Mus musculus Protein FAM117A (Fam117a) [Q7TNF9]

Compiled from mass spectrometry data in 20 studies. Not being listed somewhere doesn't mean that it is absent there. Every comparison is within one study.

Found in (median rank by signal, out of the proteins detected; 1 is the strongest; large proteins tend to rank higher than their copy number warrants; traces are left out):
- epididymal white adipose tissue: #2500 of 4400 (1 study)
- pancreas: #3700 of 7900 (1 study)
- AML cells: #3600 of 5600 (1 study)
- leukemia stem cells: #3800 of 6100 (2 studies, 2200 to 5400)
- bone marrow inflammatory monocytes: #4400 of 6700 (1 study)
- blood progenitor cells: #5200 of 8300 (1 study)

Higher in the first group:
- TLR9 ligand added vs none, in wild-type B cells stimulated with anti-IgM and anti-CD40 — splenic CD23+ B cells from mice, purified and stimulated in vitro — 1.5-fold (n=4)
- TLR9 ligand added vs none, in Rock1 knockout B cells stimulated with anti-IgM and anti-CD40 — splenic CD23+ B cells from mice, purified and stimulated in vitro — 1.5-fold (n=4)
- bleomycin (21 days) vs PBS, in wild type — lung of adult C57BL/6J mice — 1.4-fold (n=3)

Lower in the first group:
- adenine-induced chronic kidney disease vs control diet, both vehicle-treated — tibial bone marrow of adult male C57BL/6JCrl mice — 1.6-fold (n=5)
- Elp3 knockout vs control, both with 50 nM rapamycin — mouse EPP2 pancreatic cancer cells with doxycycline-induced Cas9 — 1.5-fold (n=5)
- late 2-cell embryo vs late 1-cell embryo — mouse oocytes and preimplantation embryos — 1.8-fold (n=3)
- Slc6a6 (TauT) knockout vs wild type — Lin-negative leukemia stem cells sorted from spleens of leukemic mice — 1.6-fold (n=5)
- 4F mini-oocytes (day 21) vs in vivo fully grown oocytes — oocyte-like cells (mini-oocytes) induced in culture from mouse embryonic stem cells vs fully grown oocytes collected from ovaries of mice — 1.7-fold (n=3)
- 4 weeks vs 1 week of age — spleen of C57BL/6J mice — 2-fold (n=10)

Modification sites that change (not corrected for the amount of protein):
- S207 phosphorylation (Q7TNF9): JAK2 V617F vs wild-type JAK2, both untreated — mouse Ba/F3 pro-B cells expressing JAK2 — 2.4-fold lower (n=4)
- S213 phosphorylation (Q7TNF9): JAK2 V617F vs wild-type JAK2, both untreated — mouse Ba/F3 pro-B cells expressing JAK2 — 2.8-fold lower (n=4)
- S213 phosphorylation (Q7TNF9): EPO vs untreated, wild-type JAK2 — mouse Ba/F3 pro-B cells expressing JAK2 — 2.2-fold lower (n=4)
- S213 phosphorylation (Q7TNF9): 72 h of epiblast-like cell induction vs untreated — mouse embryonic stem cells (E14TG2a) differentiated towards epiblast-like cells — 3.4-fold lower (n=4)
- S213 phosphorylation (Q7TNF9): Fgfr2 lacking exon 18 vs full-length Fgfr2 — mouse NMuMG mammary epithelial cells stably expressing the indicated construct — 2.7-fold higher (n=4)
- S276 phosphorylation (Q7TNF9): JAK2 V617F vs wild-type JAK2, both untreated — mouse Ba/F3 pro-B cells expressing JAK2 — 1.6-fold lower (n=4)
- S29 phosphorylation (Q7TNF9): TNF vs untreated, both insulin-stimulated — mouse 3T3-L1 adipocytes differentiated in culture — 1.6-fold lower (n=4)
- S29 phosphorylation (Q7TNF9): JAK2 V617F vs wild-type JAK2, both untreated — mouse Ba/F3 pro-B cells expressing JAK2 — 1.7-fold lower (n=4)
- S29 phosphorylation (Q7TNF9): 32 °C vs 37 °C, both in 350 mOsm/l medium — quiescent primary lung fibroblasts from mice, grown to confluence in culture — 1.4-fold higher (n=2)
- S305 phosphorylation (Q7TNF9): JAK2 V617F vs wild-type JAK2, both untreated — mouse Ba/F3 pro-B cells expressing JAK2 — 2.6-fold lower (n=4)
- S305 phosphorylation (Q7TNF9): EPO vs untreated, wild-type JAK2 — mouse Ba/F3 pro-B cells expressing JAK2 — 1.7-fold lower (n=4)
- S316 phosphorylation (Q7TNF9): TNF vs untreated, both unstimulated — mouse 3T3-L1 adipocytes differentiated in culture — 3-fold lower (n=4)
- S318 phosphorylation (Q7TNF9): TNF vs untreated, both unstimulated — mouse 3T3-L1 adipocytes differentiated in culture — 2-fold lower (n=4)
- S318 phosphorylation (Q7TNF9): ruxolitinib and EPO vs EPO alone, wild-type JAK2 — mouse Ba/F3 pro-B cells expressing JAK2 — 2.4-fold higher (n=4)
- S318 phosphorylation (Q7TNF9): quizartinib (24 h) vs untreated — mouse Ba/F3 cells expressing FLT3-ITD with the insertion in the juxtamembrane domain — 5.6-fold lower (n=4)
- S318 phosphorylation (Q7TNF9): 72 h of epiblast-like cell induction vs untreated — mouse embryonic stem cells (E14TG2a) differentiated towards epiblast-like cells — 3.4-fold lower (n=4)
- S326 phosphorylation (Q7TNF9): JAK2 V617F vs wild-type JAK2, both untreated — mouse Ba/F3 pro-B cells expressing JAK2 — 2.2-fold lower (n=4)
- S326 phosphorylation (Q7TNF9): EPO vs untreated, wild-type JAK2 — mouse Ba/F3 pro-B cells expressing JAK2 — 1.8-fold lower (n=4)
- S326 phosphorylation (Q7TNF9): 72 h of epiblast-like cell induction vs untreated — mouse embryonic stem cells (E14TG2a) differentiated towards epiblast-like cells — 3.2-fold lower (n=4)
- S354 phosphorylation (Q7TNF9): insulin (100 nM, 10 min) vs no insulin, in control cells — mouse 3T3-L1 adipocytes differentiated in culture — 3.3-fold higher (n=6)
- S354 phosphorylation (Q7TNF9): insulin (100 nM, 10 min) vs no insulin, in MPQ-treated cells — mouse 3T3-L1 adipocytes differentiated in culture — 3.2-fold higher (n=4)
- S354 phosphorylation (Q7TNF9): chronic insulin vs untreated, both insulin-stimulated — mouse 3T3-L1 adipocytes differentiated in culture — 2.5-fold lower (n=4)
- S36 phosphorylation (Q7TNF9): ruxolitinib and EPO vs EPO alone, wild-type JAK2 — mouse Ba/F3 pro-B cells expressing JAK2 — quantified only in WT RUX+EPO (n=4)
- S412 phosphorylation (Q7TNF9): JAK2 V617F vs wild-type JAK2, both untreated — mouse Ba/F3 pro-B cells expressing JAK2 — quantified only in WT untreated (n=4)
- S412 phosphorylation (Q7TNF9): EPO vs untreated, wild-type JAK2 — mouse Ba/F3 pro-B cells expressing JAK2 — 2.1-fold lower (n=4)
- S412 phosphorylation (Q7TNF9): ruxolitinib and EPO vs EPO alone, wild-type JAK2 — mouse Ba/F3 pro-B cells expressing JAK2 — quantified only in WT EPO (n=4)
- S412 phosphorylation (Q7TNF9): 30 min of epiblast-like cell induction vs untreated — mouse embryonic stem cells (E14TG2a) differentiated towards epiblast-like cells — 5.8-fold lower (n=4)
- S412 phosphorylation (Q7TNF9): 1 h of epiblast-like cell induction vs untreated — mouse embryonic stem cells (E14TG2a) differentiated towards epiblast-like cells — 4.6-fold lower (n=4)
- S67 phosphorylation (Q7TNF9): JAK2 V617F vs wild-type JAK2, both untreated — mouse Ba/F3 pro-B cells expressing JAK2 — 2.8-fold lower (n=4)
- S67 phosphorylation (Q7TNF9): quizartinib (24 h) vs untreated — mouse Ba/F3 cells expressing FLT3-ITD with the insertion in the juxtamembrane domain — 1.8-fold higher (n=4)
- S67 phosphorylation (Q7TNF9): 72 h of epiblast-like cell induction vs untreated — mouse embryonic stem cells (E14TG2a) differentiated towards epiblast-like cells — 2.7-fold lower (n=4)